== Heart proteome of heterozygous Chchd10 mutant knock-in mice versus wild-type mice (rows 1–308 of 1850) ==

CHCHD10 is a small protein of the mitochondrial intermembrane space whose dominant mutations cause multi-system mitochondrial disease, including cardiomyopathy. Mice carrying one copy of a pathogenic knock-in mutation in Chchd10 develop a fatal mitochondrial cardiomyopathy. Their hearts activate the mitochondrial integrated stress response, a transcriptional program that reshapes metabolism and proteostasis. Whole hearts from mutant and wild-type mice were compared by isobaric-tag mass spectrometry.

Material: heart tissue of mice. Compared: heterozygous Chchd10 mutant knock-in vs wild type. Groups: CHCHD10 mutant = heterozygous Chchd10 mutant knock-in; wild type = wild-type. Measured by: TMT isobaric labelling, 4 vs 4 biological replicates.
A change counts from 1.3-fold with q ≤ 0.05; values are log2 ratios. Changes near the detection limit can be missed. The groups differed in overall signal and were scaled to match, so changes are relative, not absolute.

Of 4817 proteins compared, 901 were higher and 949 lower in “CHCHD10 mutant” than in “wild type”.

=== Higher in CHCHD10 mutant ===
  Mthfd2 [P18155] | +2.6, 4/4 agree
  Lgals3 [P16110] | +2.6, 4/4 agree
  Gsta1 [Q6P8Q0] | +2.4, 4/4 agree
  Maoa [Q64133] | +2.2, 4/4 agree
  Myl1 [P05977] | +2.2, 4/4 agree
  Comp [Q9R0G6] | +2.1, 4/4 agree
  Gbe1 [Q9D6Y9] | +2.1, 4/4 agree
  Srxn1 [Q9D975] | +2.1, 4/4 agree
  Krt18 [P05784] | +2.1, 4/4 agree
  Myl4 [P09541] | +2.0, 4/4 agree
  Serpine1 [P22777] | +1.9, 4/4 agree
  Pir [Q9D711] | +1.9, 4/4 agree
  Fcer1g [P20491] | +1.9, 4/4 agree
  Eef1a1 [P10126] | +1.9, 4/4 agree
  Myh7 [Q91Z83] | +1.9, 4/4 agree
  Nqo1 [Q64669] | +1.8, 4/4 agree
  Mthfd1l [Q3V3R1] | +1.8, 4/4 agree
  Aldh18a1 [Q9Z110] | +1.8, 4/4 agree
  Mthfd2l [D3YZG8] | +1.8, 4/4 agree
  Ctps1 [P70698] | +1.8, 4/4 agree
  Nars1 [Q8BP47] | +1.7, 4/4 agree
  Lcp1 [Q61233] | +1.7, 4/4 agree
  Acox2 [Q9QXD1] | +1.7, 4/4 agree
  Efhd2 [Q9D8Y0] | +1.7, 4/4 agree
  Entpd5 [Q9WUZ9] | +1.6, 4/4 agree
  Avil [O88398] | +1.6, 4/4 agree
  Rtn4 [Q99P72] | +1.6, 4/4 agree
  Sqstm1 [Q64337] | +1.6, 4/4 agree
  Cyb5r1 [Q9DB73] | +1.6, 4/4 agree
  Calu [O35887] | +1.6, 4/4 agree
  Postn [Q62009] | +1.6, 4/4 agree
  Myl6b [Q8CI43] | +1.6, 4/4 agree
  Pfkp [Q9WUA3] | +1.6, 4/4 agree
  Mttp [O08601] | +1.5, 4/4 agree
  Tuba1c [P68373] | +1.5, 4/4 agree
  Gstm1 [P10649] | +1.5, 4/4 agree
  Pck2 [Q8BH04] | +1.5, 4/4 agree
  Txnrd1 [Q9JMH6] | +1.4, 4/4 agree
  Ephx1 [Q9D379] | +1.4, 4/4 agree
  Akap9 [Q70FJ1] | +1.4, 4/4 agree
  Mvp [E9Q3X0] | +1.4, 4/4 agree
  Aox1 [O54754] | +1.4, 4/4 agree
  Prkcsh [O08795] | +1.4, 4/4 agree
  Vim [P20152] | +1.4, 4/4 agree
  Aif1 [O70200] | +1.4, 4/4 agree
  Aldh1l2 [Q8K009] | +1.4, 4/4 agree
  Gars1 [Q9CZD3] | +1.4, 4/4 agree
  Hsp90aa1 [P07901] | +1.4, 4/4 agree
  Esd [Q9R0P3] | +1.4, 4/4 agree
  Dph5 [Q9CWQ0] | +1.4, 4/4 agree
  Sars1 [P26638] | +1.4, 4/4 agree
  Zbtb8os [Q505B7] | +1.4, 4/4 agree
  Vamp8 [O70404] | +1.4, 4/4 agree
  Aldh1b1 [Q9CZS1] | +1.4, 4/4 agree
  Ankrd1 [Q9CR42] | +1.4, 4/4 agree
  Hk1 [P17710] | +1.4, 4/4 agree
  Sod3 [O09164] | +1.3, 4/4 agree
  Efemp2 [Q9WVJ9] | +1.3, 4/4 agree
  Rapgef2 [Q8CHG7] | +1.3, 4/4 agree
  Ces2c [Q91WG0] | +1.3, 4/4 agree
  Stbd1 [Q8C7E7] | +1.3, 4/4 agree
  Taldo1 [Q93092] | +1.3, 4/4 agree
  Cnpy2 [Q9QXT0] | +1.3, 4/4 agree
  P4hb [P09103] | +1.3, 4/4 agree
  Lonp1 [Q8CGK3] | +1.3, 4/4 agree
  Nckap1l [Q8K1X4] | +1.3, 4/4 agree
  Myoc [O70624] | +1.3, 4/4 agree
  Hspb1 [P14602] | +1.3, 4/4 agree
  Nucb1 [Q02819] | +1.3, 4/4 agree
  Ftl1 [P29391] | +1.3, 4/4 agree
  Iah1 [Q9DB29] | +1.3, 4/4 agree
  Cars1 [Q9ER72] | +1.2, 4/4 agree
  Tmed3 [Q78IS1] | +1.2, 4/4 agree
  Tgm2 [P21981] | +1.2, 4/4 agree
  Cat [P24270] | +1.2, 4/4 agree
  Gsta3 [P30115] | +1.2, 4/4 agree
  Akr1a1 [Q9JII6] | +1.2, 4/4 agree
  Rpl3 [P27659] | +1.2, 4/4 agree
  Tgfb2 [P27090] | +1.2, 4/4 agree
  Creg1 [O88668] | +1.2, 4/4 agree
  Des [P31001] | +1.2, 4/4 agree
  Nubp1 [Q9R060] | +1.2, 4/4 agree
  Ostf1 [Q62422] | +1.2, 4/4 agree
  Igfbp7 [Q61581] | +1.2, 4/4 agree
  Acta2/Actg2 [P62737] | +1.2, 4/4 agree
  Ltbp4 [Q8K4G1] | +1.2, 4/4 agree
  Asns [Q61024] | +1.2, 4/4 agree
  Tnxb [O35452] | +1.2, 4/4 agree
  Myl6 [Q60605] | +1.2, 4/4 agree
  Cd44 [P15379] | +1.2, 4/4 agree
  Eif6 [O55135] | +1.2, 4/4 agree
  Ctsd [P18242] | +1.2, 4/4 agree
  Crip1 [P63254] | +1.2, 4/4 agree
  Gpx3 [P46412] | +1.1, 4/4 agree
  Ero1a [Q8R180] | +1.1, 4/4 agree
  Rpl37 [Q9D823] | +1.1, 4/4 agree
  Taf15 [Q8BQ46] | +1.1, 4/4 agree
  Atxn10 [P28658] | +1.1, 4/4 agree
  Fbln5 [Q9WVH9] | +1.1, 4/4 agree
  Lap3 [Q9CPY7] | +1.1, 4/4 agree
  Nppa [P05125] | +1.1, 4/4 agree
  Serf2 [P84102] | +1.1, 4/4 agree
  Trim47 [Q8C0E3] | +1.1, 4/4 agree
  Htatip2 [Q9Z2G9] | +1.1, 4/4 agree
  Dnajb11 [Q99KV1] | +1.1, 4/4 agree
  Lars1 [Q8BMJ2] | +1.1, 4/4 agree
  Cyb5a [P56395] | +1.1, 4/4 agree
  Col14a1 [Q80X19] | +1.1, 4/4 agree
  Lsp1 [P19973] | +1.1, 4/4 agree
  Rcn3 [Q8BH97] | +1.1, 4/4 agree
  Pcolce [Q61398] | +1.0, 4/4 agree
  Clu [Q06890] | +1.0, 4/4 agree
  Cbr3 [Q8K354] | +1.0, 4/4 agree
  Efemp1 [Q8BPB5] | +1.0, 4/4 agree
  Clic4 [Q9QYB1] | +1.0, 4/4 agree
  Sdf2 [Q9DCT5] | +1.0, 4/4 agree
  Blvrb [Q923D2] | +1.0, 4/4 agree
  Akr1b8 [P45377] | +1.0, 4/4 agree
  Mt1 [P02802] | +1.0, 4/4 agree
  Itgb2 [P11835] | +1.0, 4/4 agree
  Serpinb6 [Q60854] | +1.0, 4/4 agree
  M6pr [P24668] | +1.0, 4/4 agree
  Eif1ax [Q8BMJ3] | +1.0, 4/4 agree
  Tgfbi [P82198] | +1.0, 4/4 agree
  Hacl1 [Q9QXE0] | +1.0, 4/4 agree
  Hspb7 [P35385] | +1.0, 4/4 agree
  Eif1a [Q60872] | +1.0, 4/4 agree
  Hfe [P70387] | +1.0, 4/4 agree
  Ctsz [Q9WUU7] | +1.0, 4/4 agree
  Dpep1 [P31428] | +1.0, 4/4 agree
  Gyg1 [Q9R062] | +1.0, 4/4 agree
  Gsr [P47791] | +1.0, 4/4 agree
  Ace [P09470] | +1.0, 4/4 agree
  Pdcl3 [Q8BVF2] | +1.0, 4/4 agree
  Cnpy3 [Q9DAU1] | +1.0, 4/4 agree
  Selenom [Q8VHC3] | +1.0, 4/4 agree
  Rpl36a [P83882] | +1.0, 4/4 agree
  Grk5 [Q8VEB1] | +1.0, 4/4 agree
  Acot2 [Q9QYR9] | +1.0, 4/4 agree
  Hmgn3 [Q9DCB1] | +1.0, 4/4 agree
  Gstm2 [P15626] | +1.0, 4/4 agree
  Pofut2 [Q8VHI3] | +1.0, 4/4 agree
  Ubxn1 [Q922Y1] | +1.0, 4/4 agree
  Gsn [P13020] | +1.0, 4/4 agree
  Bin1 [O08539] | +1.0, 4/4 agree
  Arpc1b [Q9WV32] | +1.0, 4/4 agree
  Snx7 [Q9CY18] | +1.0, 4/4 agree
  Sorbs2 [Q3UTJ2] | +1.0, 4/4 agree
  Phgdh [Q61753] | +1.0, 4/4 agree
  Gclm [O09172] | +1.0, 4/4 agree
  Uba52 [P62984] | +1.0, 4/4 agree
  Prelp [Q9JK53] | +1.0, 4/4 agree
  Capg [P24452] | +1.0, 4/4 agree
  Aspn [Q99MQ4] | +0.9, 4/4 agree

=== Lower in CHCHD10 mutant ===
  Cox7a1 [P56392] | -2.4, 4/4 agree
  Rpl3l [E9PWZ3] | -2.2, 4/4 agree
  Slc25a4 [P48962] | -2.1, 4/4 agree
  Nnt [Q61941] | -2.1, 4/4 agree
  Slc25a31 [Q3V132] | -2.0, 4/4 agree
  Gstk1 [Q9DCM2] | -2.0, 4/4 agree
  Mt-Cyb [P00158] | -2.0, 4/4 agree
  Cox7b [P56393] | -1.9, 4/4 agree
  Cox6c [Q9CPQ1] | -1.9, 4/4 agree
  Gemin5 [Q8BX17] | -1.9, 4/4 agree
  Atp5mj [P56379] | -1.8, 4/4 agree
  Ndufb5 [Q9CQH3] | -1.8, 4/4 agree
  Atp5mk [Q78IK2] | -1.8, 4/4 agree
  Endog [O08600] | -1.8, 4/4 agree
  Ndufb1 [P0DN34] | -1.8, 4/4 agree
  Slc25a11 [Q9CR62] | -1.8, 4/4 agree
  Ppm1k [Q8BXN7] | -1.7, 4/4 agree
  Etfdh [Q921G7] | -1.7, 4/4 agree
  Cycs [P62897] | -1.7, 4/4 agree
  Mtco2 [P00405] | -1.7, 4/4 agree
  Mtfp1 [Q9CRB8] | -1.7, 4/4 agree
  Cox6a2 [P43023] | -1.7, 4/4 agree
  Sympk [Q80X82] | -1.6, 4/4 agree
  Coq6 [Q8R1S0] | -1.6, 4/4 agree
  Ndufb6 [Q3UIU2] | -1.6, 4/4 agree
  Slc25a3 [Q8VEM8] | -1.6, 4/4 agree
  Coq8a [Q60936] | -1.6, 4/4 agree
  Mpc1 [P63030] | -1.6, 4/4 agree
  Slc25a20 [Q9Z2Z6] | -1.6, 4/4 agree
  Ndufa13 [Q9ERS2] | -1.6, 4/4 agree
  Mtnd5 [P03921] | -1.6, 4/4 agree
  Mtnd4 [P03911] | -1.6, 4/4 agree
  Myot [Q9JIF9] | -1.6, 4/4 agree
  Hhatl [Q9D1G3] | -1.6, 4/4 agree
  Atp5mf [P56135] | -1.6, 4/4 agree
  Mprip [P97434] | -1.6, 4/4 agree
  Coq3 [Q8BMS4] | -1.6, 4/4 agree
  Gpt [Q8QZR5] | -1.6, 4/4 agree
  Gcdh [Q60759] | -1.6, 4/4 agree
  Sdhd [Q9CXV1] | -1.6, 4/4 agree
  mt-Nd2 [P03893] | -1.5, 4/4 agree
  Slc25a12 [Q8BH59] | -1.5, 4/4 agree
  Atp5pb [Q9CQQ7] | -1.5, 4/4 agree
  Cox4i1 [P19783] | -1.5, 4/4 agree
  Cyc1 [Q9D0M3] | -1.5, 4/4 agree
  Ndufa9 [Q9DC69] | -1.5, 4/4 agree
  Cox7c [P17665] | -1.5, 4/4 agree
  Pfkfb1/Pfkfb4 [P70266] | -1.5, 4/4 agree
  Acaa2 [Q8BWT1] | -1.5, 4/4 agree
  Uqcr10 [Q8R1I1] | -1.5, 4/4 agree
  Ndufb11 [O09111] | -1.5, 4/4 agree
  Dbt [P53395] | -1.5, 4/4 agree
  Myh3 [P13541] | -1.5, 4/4 agree
  Ndufb4 [Q9CQC7] | -1.5, 4/4 agree
  Slc25a34 [A2ADF7] | -1.5, 4/4 agree
  Zfyve19 [Q9DAZ9] | -1.5, 4/4 agree
  Uqcrq [Q9CQ69] | -1.5, 4/4 agree
  Coq10a [A0A1W2P7G5] | -1.5, 4/4 agree
  Bckdha [P50136] | -1.5, 4/4 agree
  Ndufb3 [Q9CQZ6] | -1.4, 4/4 agree
  Tmem38a [Q3TMP8] | -1.4, 4/4 agree
  Nipsnap2 [O55126] | -1.4, 4/4 agree
  Ndufc2 [Q9CQ54] | -1.4, 4/4 agree
  Ndufb10 [Q9DCS9] | -1.4, 4/4 agree
  Ndufa4 [Q62425] | -1.4, 4/4 agree
  Ndufb9 [Q9CQJ8] | -1.4, 4/4 agree
  Ndufa6 [Q9CQZ5] | -1.4, 4/4 agree
  Hook1 [Q8BIL5] | -1.4, 4/4 agree
  Cav3 [P51637] | -1.4, 4/4 agree
  Slc25a42 [Q8R0Y8] | -1.4, 4/4 agree
  Bckdhb [Q6P3A8] | -1.4, 4/4 agree
  Hadh [Q61425] | -1.4, 4/4 agree
  Ndufs7 [Q9DC70] | -1.4, 4/4 agree
  Coq7 [P97478] | -1.4, 4/4 agree
  Romo1 [P60603] | -1.4, 4/4 agree
  Cox5a [P12787] | -1.4, 4/4 agree
  Atp5c1 [A2AKU9] | -1.4, 4/4 agree
  Myh6 [Q02566] | -1.4, 4/4 agree
  Ndufb8 [Q9D6J5] | -1.4, 4/4 agree
  Coq9 [Q8K1Z0] | -1.4, 4/4 agree
  Slc25a13 [Q9QXX4] | -1.4, 4/4 agree
  Mccc1 [Q99MR8] | -1.4, 4/4 agree
  Mccc2 [Q3ULD5] | -1.3, 4/4 agree
  Abcb8 [Q9CXJ4] | -1.3, 4/4 agree
  Atp5mg [Q9CPQ8] | -1.3, 4/4 agree
  Atp5f1e [P56382] | -1.3, 4/4 agree
  Tmem143 [Q8VD26] | -1.3, 4/4 agree
  Mtco1 [P00397] | -1.3, 4/4 agree
  Hrc [G5E8J6] | -1.3, 4/4 agree
  Hadhb [Q99JY0] | -1.3, 4/4 agree
  Mgst3 [Q9CPU4] | -1.3, 4/4 agree
  Fam210a [Q8BGY7] | -1.3, 4/4 agree
  Kif5a [P33175] | -1.3, 4/4 agree
  Csl [Q80X68] | -1.3, 4/4 agree
  Sdhb [Q9CQA3] | -1.3, 4/4 agree
  Atp5f1a [Q03265] | -1.3, 4/4 agree
  Slc2a4 [P14142] | -1.3, 4/4 agree
  Tmem65 [Q4VAE3] | -1.3, 4/4 agree
  Cox6b1 [P56391] | -1.3, 4/4 agree
  Phkg1 [P07934] | -1.3, 4/4 agree
  Dlst [Q9D2G2] | -1.3, 4/4 agree
  Alas1 [Q8VC19] | -1.3, 4/4 agree
  Plin5 [Q8BVZ1] | -1.3, 4/4 agree
  Ndufa1 [O35683] | -1.3, 4/4 agree
  Ndufa11 [Q9D8B4] | -1.3, 4/4 agree
  Mmut [P16332] | -1.3, 4/4 agree
  Atp5po [Q9DB20] | -1.3, 4/4 agree
  Srl [Q7TQ48] | -1.3, 4/4 agree
  Ttn [A2ASS6] | -1.3, 4/4 agree
  Cav1 [P49817] | -1.2, 4/4 agree
  Acsl1 [P41216] | -1.2, 4/4 agree
  Rtn2 [O70622] | -1.2, 4/4 agree
  Atp2a2 [O55143] | -1.2, 4/4 agree
  Macrod1 [Q922B1] | -1.2, 4/4 agree
  Tafazzin [Q91WF0] | -1.2, 4/4 agree
  Micos13 [Q8R404] | -1.2, 4/4 agree
  Mtnd1 [P03888] | -1.2, 4/4 agree
  Slc25a51 [Q5HZI9] | -1.2, 4/4 agree
  Uqcrfs1 [Q9CR68] | -1.2, 4/4 agree
  Abcb10 [Q9JI39] | -1.2, 4/4 agree
  Cpt2 [P52825] | -1.2, 4/4 agree
  Msrb2 [Q78J03] | -1.2, 4/4 agree
  Iws1 [Q8C1D8] | -1.2, 4/4 agree
  Ndufa2 [Q9CQ75] | -1.2, 4/4 agree
  Ndufaf4 [Q9D1H6] | -1.2, 4/4 agree
  Chchd3 [Q9CRB9] | -1.2, 4/4 agree
  Acadvl [P50544] | -1.2, 4/4 agree
  Atp5me [Q06185] | -1.2, 4/4 agree
  Myh4 [Q5SX39] | -1.2, 4/4 agree
  Gpcpd1 [Q8C0L9] | -1.2, 4/4 agree
  Hadha [Q8BMS1] | -1.2, 4/4 agree
  Aqp1 [Q02013] | -1.2, 4/4 agree
  Trdn [E9Q9K5] | -1.2, 4/4 agree
  Uqcrc2 [Q9DB77] | -1.2, 4/4 agree
  Ilkap [Q8R0F6] | -1.2, 4/4 agree
  Ryr2 [E9Q401] | -1.2, 4/4 agree
  Bckdk [O55028] | -1.2, 4/4 agree
  Ndufs8 [Q8K3J1] | -1.2, 4/4 agree
  Acad10 [Q8K370] | -1.2, 4/4 agree
  Ndufa3 [Q9CQ91] | -1.1, 4/4 agree
  Ndufa10 [Q99LC3] | -1.1, 4/4 agree
  Opa3 [Q505D7] | -1.1, 4/4 agree
  Nlrx1 [Q3TL44] | -1.1, 4/4 agree
  Rtn4ip1 [Q924D0] | -1.1, 4/4 agree
  Pdgfrb [P05622] | -1.1, 4/4 agree
  Auh [Q9JLZ3] | -1.1, 4/4 agree
  Ca4 [Q64444] | -1.1, 4/4 agree
  Ndufa8 [Q9DCJ5] | -1.1, 4/4 agree
  Tubgcp3 [P58854] | -1.1, 4/4 agree
  Scg2 [Q03517] | -1.1, 4/4 agree
  Timmdc1 [Q8BUY5] | -1.1, 4/4 agree
  Ca14 [Q9WVT6] | -1.1, 4/4 agree
  Mpc2 [Q9D023] | -1.1, 4/4 agree
  Ndufb7 [Q9CR61] | -1.1, 4/4 agree

Enzymes of mitochondrial one-carbon metabolism (Mthfd2, Mthfd2l, Mthfd1l), proline and nucleotide synthesis (Aldh18a1, Ctps1) and antioxidant defence (Srxn1, Nqo1, Gsta1, Pirin) rise in the mutant, as do the fetal-type sarcomere isoforms Myh7 and Myl4. On the other side are many respiratory-chain subunits (Cox7a1, Cox6c, Ndufb5, Mt-Cyb), cytochrome c and inner-membrane carriers such as Slc25a4, Slc25a3 and Mpc1. Higher galectin-3, Fcer1g and plastin-2 may partly reflect immune-cell infiltration or remodelling of the diseased heart, not changes within cardiomyocytes.